**Equus caballus EIF3I Eukaryotic translation initiation factor 3 subunit I [A0A9L0T4T6]**

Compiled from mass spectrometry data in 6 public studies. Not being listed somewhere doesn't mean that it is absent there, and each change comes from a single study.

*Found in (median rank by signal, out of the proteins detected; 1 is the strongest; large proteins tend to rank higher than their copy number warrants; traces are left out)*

- myofibroblasts — rank 770 of 3200 (1 study)
- left atrium — rank 920 of 3100 (3 studies, 580 to 1600)
- right atrium — rank 1100 of 3900 (2 studies, 650 to 1600)
- left ventricle — rank 1100 of 3600 (2 studies, 690 to 1500)
- articular cartilage — rank 1000 of 3000 (1 study)
- common digital extensor tendon — rank 1300 of 3800 (1 study)
- superficial digital flexor tendon — rank 1500 of 4600 (1 study)
- deep digital flexor tendon — rank 1500 of 3900 (1 study)
- right ventricle — rank 1800 of 4600 (1 study)